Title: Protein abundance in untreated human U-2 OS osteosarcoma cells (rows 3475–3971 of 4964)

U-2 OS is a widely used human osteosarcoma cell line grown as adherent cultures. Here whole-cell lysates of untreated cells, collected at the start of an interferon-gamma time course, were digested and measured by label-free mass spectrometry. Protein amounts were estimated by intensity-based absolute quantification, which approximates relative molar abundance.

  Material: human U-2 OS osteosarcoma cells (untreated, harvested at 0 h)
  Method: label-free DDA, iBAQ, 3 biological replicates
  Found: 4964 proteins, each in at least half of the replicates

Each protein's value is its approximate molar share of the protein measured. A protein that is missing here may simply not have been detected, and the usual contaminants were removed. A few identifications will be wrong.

NOVA2 [Q9UNW9]: 7.9 ppm, seen in 2 of 3; RTF2 [Q9BY42]: 7.9 ppm; FECH [P22830]: 7.9 ppm; RPRD2 [Q5VT52]: 7.9 ppm; RBPJ [Q06330]: 7.8 ppm; HMBS [P08397]: 7.8 ppm; ERGIC3 [Q9Y282]: 7.8 ppm; CXXC1 [Q9P0U4]: 7.8 ppm; PPP4R1 [Q8TF05]: 7.8 ppm; TRRAP [Q9Y4A5]: 7.8 ppm; ARMT1 [Q9H993]: 7.8 ppm; PIP4K2A [P48426]: 7.8 ppm; RFT1 [Q96AA3]: 7.8 ppm; METTL1 [Q9UBP6]: 7.8 ppm; TOR4A [Q9NXH8]: 7.8 ppm; CTTNBP2NL [Q9P2B4]: 7.7 ppm; COL6A2 [P12110]: 7.7 ppm; FAP [Q12884]: 7.7 ppm; NF2 [P35240]: 7.7 ppm; CORO2B [Q9UQ03]: 7.7 ppm; EFL1 [Q7Z2Z2]: 7.6 ppm; HIP1R [O75146]: 7.6 ppm; SRXN1 [Q9BYN0]: 7.6 ppm; STAG2 [Q8N3U4]: 7.6 ppm; ATPAF1 [Q5TC12]: 7.6 ppm.
RDH14 [Q9HBH5]: 7.6 ppm; SELENOH [Q8IZQ5]: 7.6 ppm, seen in 2 of 3; HELLS [Q9NRZ9]: 7.6 ppm; CWF19L1 [Q69YN2]: 7.6 ppm; RBL1 [P28749]: 7.6 ppm; COL6A6 [A6NMZ7]: 7.6 ppm; USP36 [Q9P275]: 7.6 ppm; MTA3 [Q9BTC8]: 7.6 ppm; PRPF38B [Q5VTL8]: 7.6 ppm; ARHGAP17 [Q68EM7]: 7.5 ppm; GAP43 [P17677]: 7.5 ppm; MSI1 [O43347]: 7.5 ppm; ADISSP [Q9GZN8]: 7.5 ppm; PTPN23 [Q9H3S7]: 7.5 ppm; RBBP9 [O75884]: 7.5 ppm; PKMYT1 [Q99640]: 7.5 ppm; C2CD6 [Q53TS8]: 7.5 ppm, seen in 2 of 3; DCAF1 [Q9Y4B6]: 7.5 ppm; NECAP2 [Q9NVZ3]: 7.5 ppm; PATL1 [Q86TB9]: 7.5 ppm; ARMCX2 [Q7L311]: 7.4 ppm; UBR5 [O95071]: 7.4 ppm; C6orf89 [Q6UWU4]: 7.4 ppm; UQCC1 [Q9NVA1]: 7.4 ppm; PHF23 [Q9BUL5]: 7.4 ppm, seen in 2 of 3.
UNC93B1 [Q9H1C4]: 7.4 ppm; CEP43 [O95684]: 7.4 ppm; EPN1 [Q9Y6I3]: 7.4 ppm; INF2 [Q27J81]: 7.4 ppm; UBE3A [Q05086]: 7.4 ppm; KIF20A [O95235]: 7.4 ppm; PTGR2 [Q8N8N7]: 7.3 ppm; NTAQ1 [Q96HA8]: 7.3 ppm; COMTD1 [Q86VU5]: 7.3 ppm, seen in 2 of 3; TUSC3 [Q13454]: 7.3 ppm; RAB43 [Q86YS6]: 7.3 ppm, seen in 2 of 3; STAU2 [Q9NUL3]: 7.3 ppm; URB1 [O60287]: 7.3 ppm; ACY1 [Q03154]: 7.3 ppm; CDC40 [O60508]: 7.3 ppm; EHHADH [Q08426]: 7.2 ppm; NOA1 [Q8NC60]: 7.2 ppm; TELO2 [Q9Y4R8]: 7.2 ppm; ARL8A [Q96BM9]: 7.2 ppm, seen in 2 of 3; DHX57 [Q6P158]: 7.2 ppm; EIF2D [P41214]: 7.2 ppm; UBXN6 [Q9BZV1]: 7.2 ppm; PAF1 [Q8N7H5]: 7.2 ppm; KIFBP [Q96EK5]: 7.2 ppm; KCMF1 [Q9P0J7]: 7.2 ppm.
SMPDL3B [Q92485]: 7.2 ppm; MRM2 [Q9UI43]: 7.2 ppm, seen in 2 of 3; RNF114 [Q9Y508]: 7.2 ppm; NSMCE1 [Q8WV22]: 7.1 ppm; ZMYM3 [Q14202]: 7.1 ppm; EPS15L1 [Q9UBC2]: 7.1 ppm; ERCC2 [P18074]: 7.1 ppm; RAP2C [Q9Y3L5]: 7.1 ppm; GNPAT [O15228]: 7.1 ppm; IFIT5 [Q13325]: 7.1 ppm; FHL3 [Q13643]: 7.1 ppm; MAGED1 [Q9Y5V3]: 7.1 ppm; RAB11FIP1 [Q6WKZ4]: 7.1 ppm; HERC4 [Q5GLZ8]: 7.1 ppm; NEFL [P07196]: 7 ppm; DAG1 [Q14118]: 7 ppm, seen in 2 of 3; UTRN [P46939]: 7 ppm; PTGR1 [Q14914]: 7 ppm; ZNF574 [Q6ZN55]: 7 ppm; INTS15 [Q96N11]: 7 ppm; ZNF281 [Q9Y2X9]: 7 ppm; NRM [Q8IXM6]: 7 ppm; RBPMS2 [Q6ZRY4]: 6.9 ppm; CHD1L [Q86WJ1]: 6.9 ppm; CBLL1 [Q75N03]: 6.9 ppm, seen in 2 of 3.
MYH14 [Q7Z406]: 6.9 ppm; CHMP7 [Q8WUX9]: 6.9 ppm; CHAF1A [Q13111]: 6.9 ppm; ALDH16A1 [Q8IZ83]: 6.9 ppm; SH3BP4 [Q9P0V3]: 6.8 ppm; CUL5 [Q93034]: 6.8 ppm; ANKFY1 [Q9P2R3]: 6.8 ppm; ORC5 [O43913]: 6.8 ppm; TCAF1 [Q9Y4C2]: 6.8 ppm; METTL3 [Q86U44]: 6.8 ppm; TFDP1 [Q14186]: 6.8 ppm; TFCP2 [Q12800]: 6.8 ppm; NUP42 [O15504]: 6.8 ppm; TBC1D24 [Q9ULP9]: 6.8 ppm; KCNN4 [O15554]: 6.8 ppm; DCAF7 [P61962]: 6.7 ppm; IFRD2 [Q12894]: 6.7 ppm; ISG15 [P05161]: 6.7 ppm; TMX4 [Q9H1E5]: 6.7 ppm; ZNF787 [Q6DD87]: 6.7 ppm; ATP2C1 [P98194]: 6.7 ppm; TRABD [Q9H4I3]: 6.7 ppm, seen in 2 of 3; AHNAK2 [Q8IVF2]: 6.7 ppm; YAF2 [Q8IY57]: 6.7 ppm; CROCC [Q5TZA2]: 6.7 ppm.
SMTN [P53814]: 6.6 ppm; OARD1 [Q9Y530]: 6.6 ppm, seen in 2 of 3; ORC2 [Q13416]: 6.6 ppm; OGA [O60502]: 6.6 ppm; NDUFAF3 [Q9BU61]: 6.6 ppm; KNSTRN [Q9Y448]: 6.6 ppm; VGF [O15240]: 6.6 ppm; MIPEP [Q99797]: 6.6 ppm; PKN2 [Q16513]: 6.6 ppm; TCF25 [Q9BQ70]: 6.6 ppm; SLC4A1AP [Q9BWU0]: 6.6 ppm; CA2 [P00918]: 6.6 ppm; DDX41 [Q9UJV9]: 6.5 ppm; CHTF18 [Q8WVB6]: 6.5 ppm; FSD1 [Q9BTV5]: 6.5 ppm; POLR3D [P05423]: 6.5 ppm; ELP6 [Q0PNE2]: 6.5 ppm; ANKRD40 [Q6AI12]: 6.5 ppm; RNASEH2B [Q5TBB1]: 6.4 ppm; TEX264 [Q9Y6I9]: 6.4 ppm, seen in 2 of 3; PHIP [Q8WWQ0]: 6.4 ppm; RSPRY1 [Q96DX4]: 6.4 ppm; FAM114A2 [Q9NRY5]: 6.4 ppm; RAB6B [Q9NRW1]: 6.4 ppm, seen in 2 of 3; JAM3 [Q9BX67]: 6.4 ppm.
CEPT1 [Q9Y6K0]: 6.4 ppm, seen in 2 of 3; POU2F1 [P14859]: 6.4 ppm; TBC1D23 [Q9NUY8]: 6.4 ppm; ZNF346 [Q9UL40]: 6.4 ppm; TMEM30A [Q9NV96]: 6.4 ppm, seen in 2 of 3; FGFR1/FGFR2 [P11362]: 6.3 ppm, seen in 2 of 3; SLC41A3 [Q96GZ6]: 6.3 ppm; BLM [P54132]: 6.3 ppm; ZCCHC3 [Q9NUD5]: 6.3 ppm; BRD2 [P25440]: 6.3 ppm; TM2D3 [Q9BRN9]: 6.3 ppm; WDR6 [Q9NNW5]: 6.3 ppm; ARIH1 [Q9Y4X5]: 6.3 ppm; GEMIN2 [O14893]: 6.3 ppm; CHMP1A [Q9HD42]: 6.3 ppm; LZTS2 [Q9BRK4]: 6.3 ppm, seen in 2 of 3; NAA20 [P61599]: 6.2 ppm; PLEKHA5 [Q9HAU0]: 6.2 ppm; MICU1 [Q9BPX6]: 6.2 ppm; FLAD1 [Q8NFF5]: 6.2 ppm; TMEM50A [O95807]: 6.2 ppm; GOLGA3 [Q08378]: 6.2 ppm; MRPS33 [Q9Y291]: 6.2 ppm; RPS6KA3 [P51812]: 6.2 ppm; CNOT2 [Q9NZN8]: 6.2 ppm.
NDE1 [Q9NXR1]: 6.2 ppm; GLTP [Q9NZD2]: 6.2 ppm; POLE2 [P56282]: 6.2 ppm; DIDO1 [Q9BTC0]: 6.2 ppm; GGT7 [Q9UJ14]: 6.2 ppm, seen in 2 of 3; CRLF3 [Q8IUI8]: 6.2 ppm; MTRF1L [Q9UGC7]: 6.2 ppm; PDSS2 [Q86YH6]: 6.2 ppm; TGFB2 [P61812]: 6.2 ppm; LDLR [P01130]: 6.2 ppm; LEMD3 [Q9Y2U8]: 6.2 ppm; CDK5 [Q00535]: 6.1 ppm; ZBTB10 [Q96DT7]: 6.1 ppm; NLE1 [Q9NVX2]: 6.1 ppm; MKLN1 [Q9UL63]: 6.1 ppm; BNIP2 [Q12982]: 6.1 ppm; SNF8 [Q96H20]: 6.1 ppm; MTA1 [Q13330]: 6.1 ppm; STAM2 [O75886]: 6.1 ppm; CRYBB1 [P53674]: 6.1 ppm; BAIAP2L1 [Q9UHR4]: 6.1 ppm; NDRG3 [Q9UGV2]: 6.1 ppm, seen in 2 of 3; ARL6IP4 [Q66PJ3]: 6.1 ppm; THYN1 [Q9P016]: 6.1 ppm; RRP36 [Q96EU6]: 6.1 ppm.
EP400 [Q96L91]: 6.1 ppm; PTBP2 [Q9UKA9]: 6.1 ppm; DNAJB14 [Q8TBM8]: 6.1 ppm, seen in 2 of 3; DMAC2L [Q99766]: 6.1 ppm; COG8 [Q96MW5]: 6 ppm, seen in 2 of 3; ALG3 [Q92685]: 6 ppm; KDM3B [Q7LBC6]: 6 ppm; SVIL [O95425]: 6 ppm; DUSP11 [O75319]: 6 ppm; EXOC6B [Q9Y2D4]: 6 ppm; UIMC1 [Q96RL1]: 6 ppm; NRP1 [O14786]: 6 ppm; UGT8 [Q16880]: 5.9 ppm; CD55 [P08174]: 5.9 ppm; MAPK15 [Q8TD08]: 5.9 ppm; HARS2 [P49590]: 5.9 ppm; THAP12 [O43422]: 5.9 ppm; GGCX [P38435]: 5.9 ppm; ZNF830 [Q96NB3]: 5.9 ppm; C17orf75 [Q9HAS0]: 5.9 ppm; MAP3K20 [Q9NYL2]: 5.9 ppm; SPATS2 [Q86XZ4]: 5.9 ppm; SRC [P12931]: 5.9 ppm; MET [P08581]: 5.9 ppm; TRIM47 [Q96LD4]: 5.9 ppm.
ASMTL [O95671]: 5.9 ppm; MBD1 [Q9UIS9]: 5.9 ppm, seen in 2 of 3; MCRS1 [Q96EZ8]: 5.9 ppm; ELMO2 [Q96JJ3]: 5.9 ppm; UBAC2 [Q8NBM4]: 5.9 ppm; RAD51C [O43502]: 5.9 ppm; POLR3E [Q9NVU0]: 5.9 ppm; PHF3 [Q92576]: 5.9 ppm; TRMT61B [Q9BVS5]: 5.9 ppm; DDX28 [Q9NUL7]: 5.8 ppm; PRKAR2B [P31323]: 5.8 ppm; ABRAXAS2 [Q15018]: 5.8 ppm; ABI2 [Q9NYB9]: 5.8 ppm; TASOR [Q9UK61]: 5.8 ppm; WARS2 [Q9UGM6]: 5.8 ppm; GLA [P06280]: 5.8 ppm; PLA2G15 [Q8NCC3]: 5.8 ppm; CHUK [O15111]: 5.8 ppm, seen in 2 of 3; SEC22A [Q96IW7]: 5.8 ppm; MED1 [Q15648]: 5.7 ppm; SYVN1 [Q86TM6]: 5.7 ppm; STK3 [Q13188]: 5.7 ppm; BNIP1 [Q12981]: 5.7 ppm; ANAPC5 [Q9UJX4]: 5.7 ppm; EXOC2 [Q96KP1]: 5.7 ppm.
GRAMD1A [Q96CP6]: 5.7 ppm, seen in 2 of 3; SKP2 [Q13309]: 5.7 ppm; MED14 [O60244]: 5.7 ppm; STRIP1 [Q5VSL9]: 5.7 ppm; LRRC8C [Q8TDW0]: 5.7 ppm; MARK2 [Q7KZI7]: 5.7 ppm; NHERF2 [Q15599]: 5.7 ppm; EPHX2 [P34913]: 5.7 ppm; MED22 [Q15528]: 5.7 ppm; CPNE8 [Q86YQ8]: 5.7 ppm; TSKU [Q8WUA8]: 5.6 ppm, seen in 2 of 3; DSN1 [Q9H410]: 5.6 ppm; VPS16 [Q9H269]: 5.6 ppm; INTS5 [Q6P9B9]: 5.6 ppm; PARP4 [Q9UKK3]: 5.6 ppm; THUMPD3 [Q9BV44]: 5.6 ppm; WDHD1 [O75717]: 5.6 ppm; RAB27A [P51159]: 5.6 ppm, seen in 2 of 3; POFUT2 [Q9Y2G5]: 5.6 ppm; ANKRD28 [O15084]: 5.6 ppm; AGL [P35573]: 5.6 ppm; SRBD1 [Q8N5C6]: 5.6 ppm; RB1 [P06400]: 5.6 ppm; UAP1L1 [Q3KQV9]: 5.6 ppm; NDRG2 [Q9UN36]: 5.6 ppm.
WDR11 [Q9BZH6]: 5.6 ppm; PDPK1/PDPK2P [O15530]: 5.6 ppm; TACC3 [Q9Y6A5]: 5.6 ppm; TUBGCP3 [Q96CW5]: 5.5 ppm; YIPF1 [Q9Y548]: 5.5 ppm; SHOC2 [Q9UQ13]: 5.5 ppm; PARP14 [Q460N5]: 5.5 ppm; PLCG1 [P19174]: 5.5 ppm; PISD [Q9UG56]: 5.5 ppm; CDC123 [O75794]: 5.5 ppm; PTDSS1 [P48651]: 5.5 ppm; MED29 [Q9NX70]: 5.5 ppm; QNG1 [Q5T6V5]: 5.5 ppm; ZHX1 [Q9UKY1]: 5.5 ppm; TLE5 [Q08117]: 5.5 ppm, seen in 2 of 3; UPF2 [Q9HAU5]: 5.5 ppm; RUNX1 [Q01196]: 5.4 ppm; ARHGEF38 [Q9NXL2]: 5.4 ppm, seen in 2 of 3; NFKB1 [P19838]: 5.4 ppm; FIBP [O43427]: 5.4 ppm; C1orf174 [Q8IYL3]: 5.4 ppm, seen in 2 of 3; ZMAT2 [Q96NC0]: 5.4 ppm, seen in 2 of 3; SHMT1 [P34896]: 5.4 ppm; ELFN1 [P0C7U0]: 5.4 ppm; NSUN4 [Q96CB9]: 5.4 ppm.
CDK5RAP1 [Q96SZ6]: 5.4 ppm; ADAM9 [Q13443]: 5.4 ppm, seen in 2 of 3; TUT1 [Q9H6E5]: 5.3 ppm; SUN2 [Q9UH99]: 5.3 ppm, seen in 2 of 3; VPS18 [Q9P253]: 5.3 ppm; ENO3 [P13929]: 5.3 ppm; ITM2C [Q9NQX7]: 5.3 ppm, seen in 2 of 3; INTS4 [Q96HW7]: 5.3 ppm; MTHFS [P49914]: 5.3 ppm; UBL7 [Q96S82]: 5.3 ppm, seen in 2 of 3; APLP2 [Q06481]: 5.3 ppm; COG2 [Q14746]: 5.3 ppm; MIER1 [Q8N108]: 5.3 ppm; NT5C3A [Q9H0P0]: 5.3 ppm; ACSF3 [Q4G176]: 5.3 ppm; PARG [Q86W56]: 5.3 ppm; TRIM23 [P36406]: 5.3 ppm; SCARB1 [Q8WTV0]: 5.3 ppm; ANO10 [Q9NW15]: 5.3 ppm; NACC1 [Q96RE7]: 5.3 ppm; EXOC3L4 [Q17RC7]: 5.2 ppm; RNF126 [Q9BV68]: 5.2 ppm, seen in 2 of 3; CASP7 [P55210]: 5.2 ppm; CMC4 [P56277]: 5.2 ppm, seen in 2 of 3; NFS1 [Q9Y697]: 5.2 ppm.
THAP11 [Q96EK4]: 5.2 ppm; UNG [P13051]: 5.2 ppm; NSMCE2 [Q96MF7]: 5.2 ppm; CSNK1G1 [Q9HCP0]: 5.2 ppm; ANTKMT [Q9BQD7]: 5.2 ppm; ZBTB7A [O95365]: 5.2 ppm; PHLDB2 [Q86SQ0]: 5.2 ppm; GTF2H2C/GTF2H2 [Q6P1K8]: 5.2 ppm; DCP1B [Q8IZD4]: 5.2 ppm; EMP3 [P54852]: 5.2 ppm, seen in 2 of 3; HIRA [P54198]: 5.2 ppm; ANAPC1 [Q9H1A4]: 5.2 ppm; WASH6P/WASH3P/WASH2P/… [Q9NQA3]: 5.1 ppm; CMTR1 [Q8N1G2]: 5.1 ppm; IRF2BP1 [Q8IU81]: 5.1 ppm; ENPP4 [Q9Y6X5]: 5.1 ppm; GNL3L [Q9NVN8]: 5.1 ppm; LRCH3 [Q96II8]: 5.1 ppm; INTS11 [Q5TA45]: 5.1 ppm; GMEB2 [Q9UKD1]: 5.1 ppm; SDE2 [Q6IQ49]: 5.1 ppm; MTFR1L [Q9H019]: 5.1 ppm; PRPS2 [P11908]: 5.1 ppm; SPTY2D1 [Q68D10]: 5.1 ppm; ANAPC10 [Q9UM13]: 5.1 ppm.
GMEB1 [Q9Y692]: 5.1 ppm; ZFAND2B [Q8WV99]: 5.1 ppm; OAS3 [Q9Y6K5]: 5 ppm; SCO2 [O43819]: 5 ppm; SQOR [Q9Y6N5]: 5 ppm; BRMS1 [Q9HCU9]: 5 ppm; MLLT1 [Q03111]: 5 ppm; POLR3A [O14802]: 5 ppm; BDH2 [Q9BUT1]: 5 ppm; USP42 [Q9H9J4]: 5 ppm; MAP2 [P11137]: 5 ppm; HLTF [Q14527]: 5 ppm; EXOC8 [Q8IYI6]: 5 ppm; OSBPL11 [Q9BXB4]: 5 ppm; ZC3HC1 [Q86WB0]: 5 ppm; INTS1 [Q8N201]: 5 ppm; ARMC8 [Q8IUR7]: 5 ppm; PREPL [Q4J6C6]: 5 ppm; NUSAP1 [Q9BXS6]: 5 ppm; FASTKD5 [Q7L8L6]: 5 ppm; TRIM5 [Q9C035]: 5 ppm; TRIO [O75962]: 5 ppm; FADS1 [O60427]: 5 ppm; YTHDF1 [Q9BYJ9]: 5 ppm; DHX33 [Q9H6R0]: 5 ppm.
OSTF1 [Q92882]: 4.9 ppm; DHODH [Q02127]: 4.9 ppm; CC2D1A [Q6P1N0]: 4.9 ppm; ARMC6 [Q6NXE6]: 4.9 ppm; FOLR1 [P15328]: 4.9 ppm; ERCC1 [P07992]: 4.9 ppm; POLR3F [Q9H1D9]: 4.9 ppm; MFGE8 [Q08431]: 4.9 ppm; ASCC3 [Q8N3C0]: 4.9 ppm; MELTF [P08582]: 4.9 ppm; SPG11 [Q96JI7]: 4.9 ppm; DLGAP5 [Q15398]: 4.9 ppm; LSR [Q86X29]: 4.9 ppm; CENPK [Q9BS16]: 4.9 ppm, seen in 2 of 3; TPBG [Q13641]: 4.9 ppm; SCRN2 [Q96FV2]: 4.9 ppm; TRAPPC4 [Q9Y296]: 4.9 ppm, seen in 2 of 3; EDIL3 [O43854]: 4.8 ppm; RSBN1L [Q6PCB5]: 4.8 ppm; FUCA1 [P04066]: 4.8 ppm; TCF20 [Q9UGU0]: 4.8 ppm; MSTO1 [Q9BUK6]: 4.8 ppm, seen in 2 of 3; ARFIP1 [P53367]: 4.8 ppm; TMEM160 [Q9NX00]: 4.8 ppm; C6orf47/TMEM109 [O95873]: 4.8 ppm.
PALM [O75781]: 4.8 ppm; PHC2 [Q8IXK0]: 4.8 ppm; PEX11B [O96011]: 4.8 ppm; C1D [Q13901]: 4.8 ppm; MPHOSPH8 [Q99549]: 4.8 ppm; CENPF [P49454]: 4.7 ppm; KIAA2013 [Q8IYS2]: 4.7 ppm; PHLDB1 [Q86UU1]: 4.7 ppm; FBXO28 [Q9NVF7]: 4.7 ppm; EHMT2 [Q96KQ7]: 4.7 ppm; VTI1A [Q96AJ9]: 4.7 ppm; NUBPL [Q8TB37]: 4.7 ppm, seen in 2 of 3; WASHC2A [Q641Q2]: 4.7 ppm; DDX31 [Q9H8H2]: 4.7 ppm; ANKRD17 [O75179]: 4.7 ppm; NCAPG2 [Q86XI2]: 4.7 ppm; AGPAT2 [O15120]: 4.7 ppm, seen in 2 of 3; YJU2 [Q9BW85]: 4.7 ppm; FUT8 [Q9BYC5]: 4.7 ppm; STK38 [Q15208]: 4.6 ppm; NXN [Q6DKJ4]: 4.6 ppm; AASS [Q9UDR5]: 4.6 ppm; AAR2 [Q9Y312]: 4.6 ppm, seen in 2 of 3; NSD2 [O96028]: 4.6 ppm; BRD8 [Q9H0E9]: 4.6 ppm.
TPST2 [O60704]: 4.6 ppm; TNS1 [Q9HBL0]: 4.6 ppm; KLF16 [Q9BXK1]: 4.6 ppm; LZTFL1 [Q9NQ48]: 4.6 ppm, seen in 2 of 3; VPS72 [Q15906]: 4.6 ppm; NEGR1 [Q7Z3B1]: 4.5 ppm; ADARB1 [P78563]: 4.5 ppm, seen in 2 of 3; DAXX [Q9UER7]: 4.5 ppm; TRIM26 [Q12899]: 4.5 ppm; ATP6V0A2 [Q9Y487]: 4.5 ppm; PMS2 [P54278]: 4.5 ppm; CYB561 [P49447]: 4.5 ppm, seen in 2 of 3; DNM1 [Q05193]: 4.5 ppm; SP100 [P23497]: 4.5 ppm; MCL1 [Q07820]: 4.5 ppm; ING2 [Q9H160]: 4.5 ppm, seen in 2 of 3; NHEJ1 [Q9H9Q4]: 4.5 ppm, seen in 2 of 3; SCAF11 [Q99590]: 4.5 ppm; NAGLU [P54802]: 4.5 ppm; TUBGCP2 [Q9BSJ2]: 4.4 ppm; NAA25 [Q14CX7]: 4.4 ppm; NAA30 [Q147X3]: 4.4 ppm; GTF2H1 [P32780]: 4.4 ppm; CRYZL1 [O95825]: 4.4 ppm; JUNB [P17275]: 4.4 ppm.
MIDEAS [Q6PJG2]: 4.4 ppm; CEP55 [Q53EZ4]: 4.4 ppm; PDCD2 [Q16342]: 4.4 ppm; SRPK2 [P78362]: 4.4 ppm; FRMD6 [Q96NE9]: 4.4 ppm; LRRC8A [Q8IWT6]: 4.4 ppm; GATB [O75879]: 4.4 ppm; HPS5 [Q9UPZ3]: 4.4 ppm, seen in 2 of 3; MAP4K4/MINK1/TNIK [O95819]: 4.3 ppm; PARS2 [Q7L3T8]: 4.3 ppm; TENM2 [Q9NT68]: 4.3 ppm; SH3GLB2 [Q9NR46]: 4.3 ppm; RP2 [O75695]: 4.3 ppm; TAF9/TAF9B [Q16594]: 4.3 ppm; EYA3 [Q99504]: 4.3 ppm; RPUSD2 [Q8IZ73]: 4.3 ppm; SNX27 [Q96L92]: 4.3 ppm, seen in 2 of 3; LRP1 [Q07954]: 4.3 ppm; CPNE2 [Q96FN4]: 4.3 ppm; SRSF4 [Q08170]: 4.3 ppm; DNAAF10 [Q96MX6]: 4.3 ppm; GRIA2 [P42262]: 4.3 ppm; LONP2 [Q86WA8]: 4.3 ppm; ECT2 [Q9H8V3]: 4.3 ppm; NDUFB2 [O95178]: 4.3 ppm, seen in 2 of 3.
NTM [Q9P121]: 4.3 ppm, seen in 2 of 3; TCF12 [Q99081]: 4.3 ppm; MARS2 [Q96GW9]: 4.2 ppm; HSPA12A [O43301]: 4.2 ppm; TMEM38B [Q9NVV0]: 4.2 ppm; EGFR [P00533]: 4.2 ppm; TTI1 [O43156]: 4.2 ppm; MED24 [O75448]: 4.2 ppm; EHBP1L1 [Q8N3D4]: 4.2 ppm; ARID1B [Q8NFD5]: 4.2 ppm; BTAF1 [O14981]: 4.2 ppm; USF1 [P22415]: 4.2 ppm, seen in 2 of 3; RETSAT [Q6NUM9]: 4.2 ppm; RBM6 [P78332]: 4.2 ppm; SLC44A1 [Q8WWI5]: 4.2 ppm; CDCA2 [Q69YH5]: 4.2 ppm; MYORG [Q6NSJ0]: 4.2 ppm; GYS1 [P13807]: 4.2 ppm; STRN4 [Q9NRL3]: 4.2 ppm; PMF1 [Q6P1K2]: 4.2 ppm; PDCD2L [Q9BRP1]: 4.2 ppm; TAMM41 [Q96BW9]: 4.2 ppm, seen in 2 of 3.